**Protein content of adipocyte-derived extracellular vesicles from lean mouse epididymal fat, isolated by ultracentrifugation (1 to 292 of 1754)**

Extracellular vesicles were collected from the adipocyte fraction of epididymal white adipose tissue of chow-fed male C57BL/6J mice. Each sample was pooled from several mice. The vesicles were isolated by differential ultracentrifugation, a method that can co-pellet protein aggregates and extracellular matrix along with vesicles.

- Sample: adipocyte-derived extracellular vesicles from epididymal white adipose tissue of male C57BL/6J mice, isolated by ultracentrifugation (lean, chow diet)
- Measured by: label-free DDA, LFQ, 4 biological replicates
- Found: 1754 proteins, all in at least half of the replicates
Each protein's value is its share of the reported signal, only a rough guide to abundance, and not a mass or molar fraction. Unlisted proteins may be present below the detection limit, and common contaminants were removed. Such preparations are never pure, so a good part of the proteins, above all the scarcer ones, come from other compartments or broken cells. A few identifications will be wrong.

- Aoc3 (Amine oxidase [copper-containing] 3): 58000 ppm, usual location: cell membrane
- Col6a2 (Collagen alpha-2(VI) chain): 57000 ppm, usual location: secreted and extracellular space
- Col6a3 (Collagen, type VI, alpha 3): 49000 ppm
- Col6a1 (Collagen alpha-1(VI) chain): 42000 ppm, usual location: secreted and extracellular space
- Fbn1 (Fibrillin-1): 40000 ppm, usual location: secreted and extracellular space
- Cav1 (Caveolin-1): 27000 ppm, usual location: Golgi and cell membrane
- Anxa2 (Annexin A2): 26000 ppm, usual location: secreted and extracellular space
- Cyp2e1 (Cytochrome P450 2E1): 17000 ppm, usual location: endoplasmic reticulum and microsome membrane
- Ces1d (Carboxylesterase 1D): 15000 ppm, usual location: endoplasmic reticulum and cytoplasm
- Cd36 (Platelet glycoprotein 4): 12000 ppm, usual location: cell membrane and apical cell membrane
- Anxa5 (Annexin A5): 11000 ppm
- Ftl1 (Ferritin light chain 1): 9400 ppm, usual location: cytoplasm and cytoplasmic vesicle
- Acsl1 (Long-chain-fatty-acid--CoA ligase 1): 9300 ppm, usual location: mitochondrion and peroxisome
- Tmem43 (Transmembrane protein 43): 9200 ppm, usual location: endoplasmic reticulum and nucleus
- Anxa6 (Annexin A6): 9200 ppm, usual location: cytoplasm and melanosome
- Cyb5a (Cytochrome b5): 9000 ppm, usual location: endoplasmic reticulum and microsome membrane
- H4c1 (Histone H4): 8400 ppm, usual location: nucleus and chromosome
- Cav2 (Caveolin-2): 7900 ppm, usual location: nucleus and cytoplasm
- Hspa5 (Endoplasmic reticulum chaperone BiP): 7200 ppm, usual location: endoplasmic reticulum and melanosome
- Mvp (Major vault protein): 6800 ppm
- Actg1/Actb (Actin, cytoplasmic 2): 6200 ppm, usual location: cytoplasm and cytoskeleton
- P4hb (Protein disulfide-isomerase): 6100 ppm, usual location: endoplasmic reticulum and melanosome
- H2bc4/H2bc9/H2bc7/… (Histone H2B type 1-C/E/G): 5900 ppm, usual location: nucleus and chromosome
- Atp5f1b (ATP synthase F(1) complex catalytic subunit beta, mitochondrial): 5700 ppm, usual location: mitochondrion
- Cavin1 (Caveolae-associated protein 1): 5600 ppm, usual location: membrane and caveola
- Pdia3 (Protein disulfide-isomerase A3): 5300 ppm, usual location: endoplasmic reticulum and melanosome
- Calr (Calreticulin): 5200 ppm, usual location: endoplasmic reticulum and cytoplasm
- Lnpep (Leucyl-cystinyl aminopeptidase): 5100 ppm, usual location: cell membrane and endomembrane system
- Tmed10 (Transmembrane emp24 domain-containing protein 10): 5000 ppm, usual location: endoplasmic reticulum and Golgi
- Apmap (Adipocyte plasma membrane-associated protein): 4900 ppm, usual location: membrane
- Lrp1 (Prolow-density lipoprotein receptor-related protein 1): 4700 ppm, usual location: cell membrane and membrane
- Rpl7 (Large ribosomal subunit protein uL30): 4700 ppm, usual location: cytoplasm
- H2ac20/Hist2h2aa1 (Histone H2A type 2-C): 4600 ppm, usual location: nucleus and chromosome
- Hsp90b1 (Endoplasmin): 4500 ppm, usual location: endoplasmic reticulum and sarcoplasmic reticulum lumen
- Atp5f1a (ATP synthase F(1) complex subunit alpha, mitochondrial): 4100 ppm, usual location: mitochondrion and cell membrane
- Canx (Calnexin): 4000 ppm, usual location: endoplasmic reticulum and mitochondrion
- Fth1 (Ferritin heavy chain): 3800 ppm, usual location: cytoplasm and cytoplasmic vesicle
- Hsd11b1 (11-beta-hydroxysteroid dehydrogenase 1): 3600 ppm, usual location: endoplasmic reticulum
- Anxa1 (Annexin A1): 3500 ppm, usual location: nucleus and cytoplasm
- Rpl6 (Large ribosomal subunit protein eL6): 3500 ppm, usual location: cytoplasm and cytosol
- Myh9 (Myosin-9): 3400 ppm, usual location: cytoplasm and cytoskeleton
- Cyb5r3 (NADH-cytochrome b5 reductase 3): 3400 ppm, usual location: endoplasmic reticulum and mitochondrion
- Fabp4 (Fatty acid-binding protein, adipocyte): 3300 ppm, usual location: cytoplasm and nucleus
- Pdia4 (Protein disulfide-isomerase A4): 3000 ppm, usual location: endoplasmic reticulum and melanosome
- Rps9 (Small ribosomal subunit protein uS4): 3000 ppm, usual location: cytoplasm and nucleus
- Por (NADPH--cytochrome P450 reductase): 2900 ppm, usual location: endoplasmic reticulum
- S100a10 (Protein S100-A10): 2900 ppm
- Cyb5b (Cytochrome b5 type B): 2800 ppm, usual location: mitochondrion
- Rps4x (Small ribosomal subunit protein eS4): 2700 ppm, usual location: cytoplasm and nucleus
- H6pd (GDH/6PGL endoplasmic bifunctional protein): 2700 ppm, usual location: endoplasmic reticulum
- Bcap31 (B-cell receptor-associated protein 31): 2600 ppm, usual location: endoplasmic reticulum
- Pon3 (Serum paraoxonase/lactonase 3): 2600 ppm, usual location: secreted and extracellular space
- Tmed4 (Transmembrane emp24 domain-containing protein 4): 2600 ppm, usual location: endoplasmic reticulum
- Lman2 (Vesicular integral-membrane protein VIP36): 2500 ppm, usual location: Golgi
- Rpl18a (Large ribosomal subunit protein eL20): 2500 ppm, usual location: cytoplasm
- Dpep1 (Dipeptidase 1): 2500 ppm, usual location: apical cell membrane and cell projection
- Hbb-bs (Beta-globin): 2400 ppm
- Reep5 (Receptor expression-enhancing protein 5): 2300 ppm, usual location: endoplasmic reticulum and sarcoplasmic reticulum membrane
- Nucb1 (Nucleobindin-1): 2300 ppm, usual location: Golgi and cytoplasm
- Rtn3 (Reticulon-3): 2200 ppm, usual location: endoplasmic reticulum and Golgi
- Nid1 (Nidogen-1): 2200 ppm, usual location: secreted and extracellular space
- Rplp0 (Large ribosomal subunit protein uL10): 2200 ppm, usual location: nucleus and cytoplasm
- Ermp1 (Endoplasmic reticulum metallopeptidase 1): 2100 ppm, usual location: endoplasmic reticulum
- Ganab (Neutral alpha-glucosidase AB): 2100 ppm, usual location: endoplasmic reticulum and Golgi
- Serpinh1 (Serpin H1): 2100 ppm, usual location: endoplasmic reticulum
- Rpl10a (Large ribosomal subunit protein uL1): 2100 ppm, usual location: cytoplasm
- Mgst1 (Microsomal glutathione S-transferase 1): 2000 ppm, usual location: endoplasmic reticulum and mitochondrion
- Hspg2 (Basement membrane-specific heparan sulfate proteoglycan core protein): 2000 ppm, usual location: secreted and extracellular space
- Cat (Catalase): 2000 ppm, usual location: peroxisome
- Rps20 (Small ribosomal subunit protein uS10): 2000 ppm, usual location: cytoplasm
- Actc1/Acta2 (Actin, alpha cardiac muscle 1): 2000 ppm, usual location: cytoplasm and cytoskeleton
- Gm20425: 2000 ppm
- Lrpap1 (Alpha-2-macroglobulin receptor-associated protein): 1900 ppm, usual location: rough endoplasmic reticulum lumen and endoplasmic reticulum
- Mcam (Cell surface glycoprotein MUC18): 1900 ppm, usual location: membrane
- Mgll (Monoglyceride lipase): 1800 ppm, usual location: cytoplasm and cytosol
- Rpl15 (Large ribosomal subunit protein eL15): 1800 ppm, usual location: cytoplasm
- Ces1f (Carboxylesterase 1F): 1800 ppm, usual location: lipid droplet and cytoplasm
- Ca3 (Carbonic anhydrase 3): 1800 ppm, usual location: cytoplasm
- Rpn1 (Dolichyl-diphosphooligosaccharide--protein glycosyltransferase subunit 1): 1800 ppm, usual location: endoplasmic reticulum
- Rpl3 (Large ribosomal subunit protein uL3): 1800 ppm, usual location: nucleus and nucleolus
- Ephx1 (Epoxide hydrolase 1): 1800 ppm, usual location: microsome membrane and endoplasmic reticulum
- Rtn4 (Reticulon-4): 1700 ppm, usual location: endoplasmic reticulum and cell membrane
- Rpl12 (Large ribosomal subunit protein uL11): 1700 ppm, usual location: cytoplasm
- Slc25a5 (ADP/ATP translocase 2): 1700 ppm, usual location: mitochondrion and membrane
- Adipoq (Adiponectin): 1700 ppm, usual location: secreted
- Rplp2 (Large ribosomal subunit protein P2): 1700 ppm
- Rpn2 (Dolichyl-diphosphooligosaccharide--protein glycosyltransferase subunit 2): 1700 ppm, usual location: endoplasmic reticulum
- Hba (Hemoglobin subunit alpha): 1700 ppm
- Lgals1 (Galectin-1): 1600 ppm, usual location: secreted and extracellular space
- Myo1c (Unconventional myosin-Ic): 1600 ppm, usual location: cytoplasm and nucleus
- Hacd2 (Very-long-chain (3R)-3-hydroxyacyl-CoA dehydratase 2): 1600 ppm, usual location: endoplasmic reticulum
- Pon2 (Serum paraoxonase/arylesterase 2): 1600 ppm, usual location: membrane
- Cavin2 (Caveolae-associated protein 2): 1500 ppm, usual location: cytoplasm and cytosol
- Tmed2 (Transmembrane emp24 domain-containing protein 2): 1500 ppm, usual location: cytoplasmic vesicle membrane and cytoplasmic vesicle
- Ergic1 (Endoplasmic reticulum-Golgi intermediate compartment protein 1): 1500 ppm, usual location: endoplasmic reticulum and Golgi
- Pgrmc1 (Membrane-associated progesterone receptor component 1): 1500 ppm, usual location: microsome membrane and endoplasmic reticulum
- Scd1/Scd3/Scd2 (Acyl-CoA desaturase 1): 1500 ppm, usual location: endoplasmic reticulum and microsome membrane
- Rpl7a (Large ribosomal subunit protein eL8): 1400 ppm, usual location: cytoplasm
- Prxl2a (Peroxiredoxin-like 2A): 1400 ppm, usual location: cytoplasm and secreted
- Myl6 (Myosin light polypeptide 6): 1400 ppm
- Hsd17b12 (Very-long-chain 3-oxoacyl-CoA reductase): 1400 ppm, usual location: endoplasmic reticulum
- Cfd (Complement factor D): 1400 ppm, usual location: secreted
- Anxa3 (Annexin A3): 1400 ppm
- Ehd2 (EH domain-containing protein 2): 1400 ppm, usual location: cell membrane and membrane
- Rpl13 (Large ribosomal subunit protein eL13): 1300 ppm, usual location: cytoplasm
- Lamb1 (Laminin subunit beta-1): 1300 ppm, usual location: secreted and extracellular space
- H2-D1 (H-2 class I histocompatibility antigen, D-B alpha chain): 1300 ppm, usual location: membrane
- Eef1a1 (Elongation factor 1-alpha 1): 1300 ppm, usual location: cytoplasm and nucleus
- Uqcrc1 (Cytochrome b-c1 complex subunit 1, mitochondrial): 1300 ppm, usual location: mitochondrion
- Rtn1 (Reticulon-1): 1300 ppm, detected in 3 of 4, usual location: endoplasmic reticulum and Golgi
- Asph (Aspartyl/asparaginyl beta-hydroxylase): 1300 ppm, usual location: endoplasmic reticulum and sarcoplasmic reticulum membrane
- Pcyox1 (Prenylcysteine oxidase 1): 1300 ppm, usual location: lysosome
- Lama4 (Laminin subunit alpha-4): 1300 ppm, usual location: secreted and extracellular space
- Lamc1 (Laminin subunit gamma-1): 1300 ppm, usual location: secreted and extracellular space
- Sort1 (Sortilin): 1300 ppm, usual location: Golgi and endosome membrane
- Rpl14 (Large ribosomal subunit protein eL14): 1300 ppm, usual location: cytoplasm
- Tmed9 (Transmembrane emp24 domain-containing protein 9): 1200 ppm, usual location: endoplasmic reticulum and Golgi
- Fmo1 (Flavin-containing monooxygenase 1): 1200 ppm, usual location: endoplasmic reticulum
- Atp2a2 (Sarcoplasmic/endoplasmic reticulum calcium ATPase 2): 1200 ppm, usual location: endoplasmic reticulum and sarcoplasmic reticulum membrane
- Prkcsh (Glucosidase 2 subunit beta): 1200 ppm, usual location: endoplasmic reticulum
- Cp (Ceruloplasmin): 1200 ppm, usual location: secreted
- Calu (Calumenin): 1200 ppm, usual location: endoplasmic reticulum and Golgi
- Rps27a/Uba52/Ubb/… (Ubiquitin-ribosomal protein eS31 fusion protein): 1200 ppm, usual location: cytoplasm and nucleus
- Ddost (Dolichyl-diphosphooligosaccharide--protein glycosyltransferase 48 kDa subunit): 1100 ppm, usual location: endoplasmic reticulum
- Gnb1 (Guanine nucleotide-binding protein G(I)/G(S)/G(T) subunit beta-1): 1100 ppm
- Tmem205 (Transmembrane protein 205): 1100 ppm, usual location: membrane
- Fga (Fibrinogen alpha chain): 1100 ppm, usual location: secreted
- Bsg (Basigin): 1100 ppm, usual location: cell membrane and photoreceptor inner segment
- Slc1a5 (Neutral amino acid transporter B(0)): 1100 ppm, usual location: cell membrane and melanosome
- Plin1 (Perilipin-1): 1100 ppm, usual location: endoplasmic reticulum and lipid droplet
- Lamb2 (Laminin subunit beta-2): 1100 ppm, usual location: secreted and extracellular space
- Tgfbi (Transforming growth factor-beta-induced protein ig-h3): 1100 ppm, usual location: secreted and extracellular space
- Emc1 (ER membrane protein complex subunit 1): 1100 ppm, usual location: endoplasmic reticulum
- Gsn (Gelsolin): 1100 ppm, usual location: cytoplasm and cytoskeleton
- Lama2 (Laminin subunit alpha-2): 1100 ppm, usual location: secreted and extracellular space
- Nid2 (Nidogen-2): 1100 ppm, usual location: secreted and extracellular space
- Rps16 (Small ribosomal subunit protein uS9): 1000 ppm, usual location: cytoplasm and nucleus
- Uggt1 (UDP-glucose:glycoprotein glucosyltransferase 1): 1000 ppm, usual location: endoplasmic reticulum
- Rps3 (Small ribosomal subunit protein uS3): 1000 ppm, usual location: cytoplasm and nucleus
- Cuzd1 (CUB and zona pellucida-like domain-containing protein 1): 1000 ppm, usual location: zymogen granule membrane
- Rpl4 (Large ribosomal subunit protein uL4): 1000 ppm, usual location: cytoplasm
- Banf1 (Barrier-to-autointegration factor): 960 ppm, usual location: nucleus and chromosome
- Itgb1 (Integrin beta-1): 950 ppm, usual location: cell membrane and cell projection
- Gnai1 (Guanine nucleotide-binding protein G(i) subunit alpha-1): 940 ppm, usual location: nucleus and cytoplasm
- Sacm1l (Phosphatidylinositol-3-phosphatase SAC1): 940 ppm, usual location: endoplasmic reticulum and Golgi
- Rpl17 (Large ribosomal subunit protein uL22): 940 ppm, usual location: cytoplasm
- Tuba1a/Tuba1c/Tuba1b/… (Tubulin alpha-1A chain): 930 ppm, usual location: cytoplasm and cytoskeleton
- Fgg (Fibrinogen gamma chain): 920 ppm, usual location: secreted
- Tm9sf3 (Transmembrane 9 superfamily member 3): 920 ppm, usual location: membrane
- Tmem109 (Voltage-gated monoatomic cation channel TMEM109): 920 ppm, usual location: nucleus and endoplasmic reticulum
- Entpd2 (Ectonucleoside triphosphate diphosphohydrolase 2): 880 ppm, usual location: cell membrane
- Myl12b (Myosin regulatory light chain 12B): 880 ppm
- Tmed5 (Transmembrane emp24 domain-containing protein 5): 880 ppm, usual location: endoplasmic reticulum and Golgi
- Anxa4 (Annexin A4): 880 ppm, usual location: zymogen granule membrane
- Apoa1 (Apolipoprotein A-I): 860 ppm, usual location: secreted
- Gnas (Guanine nucleotide-binding protein G(s) subunit alpha isoforms short): 850 ppm, usual location: cell membrane
- Ugt1a7 (UDP-glucuronosyltransferase 1A7): 840 ppm, usual location: endoplasmic reticulum
- Cavin3 (Caveolae-associated protein 3): 820 ppm, usual location: cytoplasm and cytosol
- Rps13 (Small ribosomal subunit protein uS15): 820 ppm, usual location: cytoplasm and nucleus
- Apoe (Apolipoprotein E): 810 ppm, usual location: secreted and extracellular space
- Ppib (Peptidyl-prolyl cis-trans isomerase B): 810 ppm, usual location: endoplasmic reticulum and melanosome
- Atl3 (Atlastin-3): 810 ppm, usual location: endoplasmic reticulum
- Dhrs7b (Dehydrogenase/reductase SDR family member 7B): 810 ppm, usual location: endoplasmic reticulum
- M6pr (Cation-dependent mannose-6-phosphate receptor): 810 ppm, usual location: lysosome
- Rps3a (Small ribosomal subunit protein eS1): 810 ppm, usual location: cytoplasm and nucleus
- Gpx3 (Glutathione peroxidase 3): 810 ppm, usual location: secreted
- Lpl (Lipoprotein lipase): 800 ppm, usual location: cell membrane and secreted
- Ctsb (Cathepsin B): 800 ppm, usual location: lysosome and melanosome
- Igkc (Immunoglobulin kappa constant): 790 ppm
- Rps2 (Small ribosomal subunit protein uS5): 790 ppm, usual location: cytoplasm and nucleus
- Atp1a2 (Sodium/potassium-transporting ATPase subunit alpha-2): 780 ppm, usual location: membrane and cell membrane
- Mlec (Malectin): 780 ppm, usual location: endoplasmic reticulum
- Enpep (Glutamyl aminopeptidase): 780 ppm, usual location: cell membrane
- Erlin2 (Erlin-2): 770 ppm, usual location: endoplasmic reticulum
- Sptan1 (Spectrin alpha chain, non-erythrocytic 1): 770 ppm, usual location: cytoplasm and cytoskeleton
- Maob (Amine oxidase [flavin-containing] B): 770 ppm, usual location: mitochondrion
- Uqcrfs1 (Cytochrome b-c1 complex subunit Rieske, mitochondrial): 770 ppm, usual location: mitochondrion
- Lamp1 (Lysosome-associated membrane glycoprotein 1): 760 ppm, usual location: lysosome and endosome membrane
- Kdsr (3-ketodihydrosphingosine reductase): 760 ppm, usual location: endoplasmic reticulum
- Rps8 (Small ribosomal subunit protein eS8): 750 ppm, usual location: cytoplasm and membrane
- Hsd17b4 (Peroxisomal multifunctional enzyme type 2): 750 ppm, usual location: peroxisome
- Agpat2 (1-acyl-sn-glycerol-3-phosphate acyltransferase beta): 750 ppm, usual location: endoplasmic reticulum
- Ano10 (Anoctamin-10): 750 ppm, usual location: cell membrane
- Tmt1a (Methyltransferase like 7A1): 740 ppm
- Lman1 (Protein ERGIC-53): 730 ppm, usual location: endoplasmic reticulum and Golgi
- Sigmar1 (Sigma non-opioid intracellular receptor 1): 730 ppm, usual location: nucleus and cytoplasmic vesicle
- Tecr (Very-long-chain enoyl-CoA reductase): 730 ppm, usual location: endoplasmic reticulum
- S100a11 (Protein S100-A11): 720 ppm, usual location: cytoplasm and nucleus
- Atp5pd (ATP synthase peripheral stalk subunit d, mitochondrial): 720 ppm, usual location: mitochondrion
- Slc27a1 (Long-chain fatty acid transport protein 1): 720 ppm, usual location: cell membrane and mitochondrion
- Rps18 (Small ribosomal subunit protein uS13): 710 ppm, usual location: cytoplasm
- Hadhb (Trifunctional enzyme subunit beta, mitochondrial): 710 ppm, usual location: mitochondrion and endoplasmic reticulum
- Erp44 (Endoplasmic reticulum resident protein 44): 700 ppm, usual location: endoplasmic reticulum
- Pdia6 (Protein disulfide-isomerase A6): 700 ppm, usual location: endoplasmic reticulum and cell membrane
- Gnaq (Guanine nucleotide-binding protein G(q) subunit alpha): 690 ppm, usual location: cell membrane and Golgi
- Dhrs7 (Dehydrogenase/reductase SDR family member 7): 680 ppm, usual location: endoplasmic reticulum
- Igf2r (Cation-independent mannose-6-phosphate receptor): 680 ppm, usual location: Golgi and endosome membrane
- Nomo1 (BOS complex subunit NOMO1): 680 ppm, usual location: endoplasmic reticulum
- Cox4i1 (Cytochrome c oxidase subunit 4 isoform 1, mitochondrial): 680 ppm, usual location: mitochondrion
- Uqcrc2 (Cytochrome b-c1 complex subunit 2, mitochondrial): 670 ppm, usual location: mitochondrion
- Rps6 (Small ribosomal subunit protein eS6): 660 ppm, usual location: cytoplasm and nucleus
- Cdh13 (Cadherin-13): 660 ppm, usual location: cell membrane and cytoplasm
- Myof (Myoferlin): 660 ppm, usual location: cell membrane and nucleus
- Cd1d1/Cd1d2 (Antigen-presenting glycoprotein CD1d1): 650 ppm, usual location: cell membrane and endosome membrane
- Lpgat1 (Acyl-CoA:lysophosphatidylglycerol acyltransferase 1): 650 ppm, usual location: endoplasmic reticulum
- Rpl18 (Large ribosomal subunit protein eL18): 630 ppm, usual location: cytoplasm and cytosol
- Cltc (Clathrin heavy chain 1): 630 ppm, usual location: cytoplasmic vesicle membrane and membrane
- Anpep (Aminopeptidase N): 630 ppm, usual location: cell membrane
- Chp1 (Calcineurin B homologous protein 1): 630 ppm, usual location: nucleus and cytoplasm
- Pzp (Pregnancy zone protein): 630 ppm, usual location: secreted
- Stt3b (Dolichyl-diphosphooligosaccharide--protein glycosyltransferase subunit STT3B): 620 ppm, usual location: endoplasmic reticulum
- Akr1b7 (Aldo-keto reductase family 1 member B7): 610 ppm, usual location: cytoplasm
- Hadha (Trifunctional enzyme subunit alpha, mitochondrial): 610 ppm, usual location: mitochondrion
- Atp5mf (ATP synthase F(0) complex subunit f, mitochondrial): 610 ppm, detected in 3 of 4, usual location: mitochondrion
- Rps15a (Small ribosomal subunit protein uS8): 610 ppm, usual location: cytoplasm and nucleus
- Rps17 (Small ribosomal subunit protein eS17): 600 ppm, usual location: cytoplasm and nucleus
- Atp6v0d1 (V-type proton ATPase subunit d 1): 590 ppm, usual location: membrane and lysosome
- Myh11 (Myosin-11): 590 ppm, usual location: melanosome and cytoplasm
- Tmed7 (Transmembrane emp24 domain-containing protein 7): 590 ppm
- Rpl35a (Large ribosomal subunit protein eL33): 580 ppm, usual location: cytoplasm
- Sod1 (Superoxide dismutase [Cu-Zn]): 580 ppm, usual location: cytoplasm and nucleus
- Pc (Pyruvate carboxylase, mitochondrial): 570 ppm, usual location: mitochondrion
- Rpl5 (Large ribosomal subunit protein uL18): 560 ppm, usual location: cytoplasm and nucleus
- Ahnak (AHNAK nucleoprotein): 560 ppm
- Rps25 (Small ribosomal subunit protein eS25): 560 ppm, usual location: cytoplasm
- Mpdu1 (Mannose-P-dolichol utilization defect 1 protein): 550 ppm, usual location: membrane
- Ugt1a6 (UDP-glucuronosyltransferase 1A6): 550 ppm, usual location: microsome and endoplasmic reticulum
- Aldh2 (Aldehyde dehydrogenase, mitochondrial): 550 ppm, usual location: mitochondrion
- Tapbp (Tapasin): 540 ppm, usual location: endoplasmic reticulum
- Steap4 (Metalloreductase STEAP4): 540 ppm, usual location: cell membrane and Golgi
- Atp6v1a (V-type proton ATPase catalytic subunit A): 540 ppm, usual location: cytoplasm and cytosol
- Rps19 (Small ribosomal subunit protein eS19): 530 ppm, usual location: cytoplasm and nucleus
- Fasn (Fatty acid synthase): 520 ppm, usual location: cytoplasm and melanosome
- Pigs (GPI-anchor transamidase component PIGS): 520 ppm, usual location: endoplasmic reticulum
- Serpina1c/Serpina1a (Alpha-1-antitrypsin 1-3): 520 ppm, usual location: secreted
- Rpl19 (Large ribosomal subunit protein eL19): 510 ppm, usual location: cytoplasm
- Sptbn1 (Spectrin beta chain, non-erythrocytic 1): 510 ppm, usual location: cytoplasm and cytoskeleton
- Tubb4b/Tubb4a (Tubulin beta-4B chain): 510 ppm, usual location: cytoplasm and cytoskeleton
- Prdx4 (Peroxiredoxin-4): 510 ppm, usual location: cytoplasm and endoplasmic reticulum
- Slc3a2 (Amino acid transporter heavy chain SLC3A2): 510 ppm, usual location: apical cell membrane and cell membrane
- Ssr4 (Translocon-associated protein subunit delta): 510 ppm, usual location: endoplasmic reticulum
- Mrc1 (Macrophage mannose receptor 1): 510 ppm, usual location: endosome membrane and cell membrane
- Rpl27 (Large ribosomal subunit protein eL27): 510 ppm, usual location: cytoplasm and cytosol
- Rps12 (Small ribosomal subunit protein eS12): 510 ppm, usual location: nucleus and nucleolus
- Rab1a (Ras-related protein Rab-1A): 500 ppm, usual location: Golgi and endoplasmic reticulum
- Adpgk (ADP-dependent glucokinase): 490 ppm, usual location: secreted
- Tm9sf2 (Transmembrane 9 superfamily member 2): 480 ppm, usual location: endosome membrane and Golgi
- Prpf8 (Pre-mRNA-processing-splicing factor 8): 480 ppm, usual location: nucleus
- Cox6c (Cytochrome c oxidase subunit 6C): 480 ppm, detected in 3 of 4, usual location: mitochondrion
- Pgrmc2 (Membrane-associated progesterone receptor component 2): 470 ppm, usual location: membrane and nucleus
- Hp (Haptoglobin): 470 ppm, usual location: secreted
- C4b (Complement C4-B): 470 ppm, usual location: secreted and cell surface
- Atp5pb (ATP synthase peripheral stalk subunit b, mitochondrial): 470 ppm, usual location: mitochondrion
- Glg1 (Golgi apparatus protein 1): 470 ppm, usual location: cell membrane and Golgi
- Ndufs3 (NADH dehydrogenase [ubiquinone] iron-sulfur protein 3, mitochondrial): 460 ppm, usual location: mitochondrion
- Dpp4 (Dipeptidyl peptidase 4): 460 ppm, usual location: secreted and cell membrane
- Cyc1 (Cytochrome c1, heme protein, mitochondrial): 450 ppm, usual location: mitochondrion
- Folh1 (Glutamate carboxypeptidase 2): 450 ppm, usual location: cell membrane
- Pdcd6 (Programmed cell death protein 6): 450 ppm, usual location: endoplasmic reticulum and cytoplasmic vesicle
- Ndufa13 (NADH dehydrogenase [ubiquinone] 1 alpha subcomplex subunit 13): 450 ppm, usual location: mitochondrion and nucleus
- Rpl36 (Large ribosomal subunit protein eL36): 440 ppm, usual location: cytoplasm and cytosol
- Itga7 (Integrin alpha-7): 440 ppm, usual location: membrane
- Rpl10/Rpl10l (Large ribosomal subunit protein uL16): 440 ppm, usual location: cytoplasm
- Atp6v1b2 (V-type proton ATPase subunit B, brain isoform): 440 ppm, usual location: apical cell membrane and melanosome
- Magt1 (Dolichyl-diphosphooligosaccharide--protein glycosyltransferase subunit MAGT1): 440 ppm, usual location: cell membrane and endoplasmic reticulum
- Spcs2 (Signal peptidase complex subunit 2): 440 ppm, usual location: endoplasmic reticulum
- Slc25a1 (Tricarboxylate transport protein, mitochondrial): 430 ppm, usual location: mitochondrion
- Ndufs1 (NADH-ubiquinone oxidoreductase 75 kDa subunit, mitochondrial): 430 ppm, usual location: mitochondrion
- Nucb2 (Nucleobindin-2): 430 ppm, usual location: cytoplasm and perikaryon
- Anxa11 (Annexin A11): 430 ppm, usual location: cytoplasm and melanosome
- Rpl21 (Large ribosomal subunit protein eL21): 430 ppm, usual location: cytoplasm and cytosol
- Rpl8 (Large ribosomal subunit protein uL2): 420 ppm, usual location: cytoplasm
- Ndufa9 (NADH dehydrogenase [ubiquinone] 1 alpha subcomplex subunit 9, mitochondrial): 420 ppm, usual location: mitochondrion
- Uqcrb (Cytochrome b-c1 complex subunit 7): 420 ppm, usual location: mitochondrion
- Npr3 (Atrial natriuretic peptide receptor 3): 420 ppm, usual location: cell membrane
- Gstm1 (Glutathione S-transferase Mu 1): 420 ppm, usual location: cytoplasm
- Clec10a (C-type lectin domain family 10 member A): 420 ppm, usual location: membrane
- Lgals3bp (Galectin-3-binding protein): 410 ppm, usual location: secreted and extracellular space
- Sypl1 (Synaptophysin-like protein 1): 410 ppm, usual location: cytoplasmic vesicle membrane and melanosome
- Serpina1e (Alpha-1-antitrypsin 1-5): 410 ppm, usual location: secreted
- Lman2l (VIP36-like protein): 410 ppm, usual location: endoplasmic reticulum and Golgi
- Vim (Vimentin): 410 ppm, usual location: cytoplasm and cytoskeleton
- Endod1 (Endonuclease domain-containing 1 protein): 410 ppm, usual location: secreted
- Emc8 (ER membrane protein complex subunit 8): 400 ppm, usual location: endoplasmic reticulum
- Vdac2 (Non-selective voltage-gated ion channel VDAC2): 400 ppm, usual location: mitochondrion and membrane
- Hyou1 (Hypoxia up-regulated protein 1): 400 ppm, usual location: endoplasmic reticulum
- Sec11a (Signal peptidase complex catalytic subunit SEC11A): 400 ppm, usual location: endoplasmic reticulum
- Galnt2 (Polypeptide N-acetylgalactosaminyltransferase 2): 390 ppm, usual location: Golgi and secreted
- Agpat3 (1-acyl-sn-glycerol-3-phosphate acyltransferase gamma): 390 ppm, usual location: endoplasmic reticulum and nucleus
- Phb1 (Prohibitin 1): 390 ppm, usual location: mitochondrion and nucleus
- Man2a1 (Alpha-mannosidase 2): 390 ppm, usual location: Golgi
- Cox5a (Cytochrome c oxidase subunit 5A, mitochondrial): 390 ppm, usual location: mitochondrion

Among the most abundant proteins are collagen VI chains, fibrillin-1, Aoc3, caveolins and Cd36, which mark the adipocyte surface and its surrounding matrix. Histones, ER chaperones and mitochondrial ATP synthase subunits are also present, so the preparation carries intracellular material as well.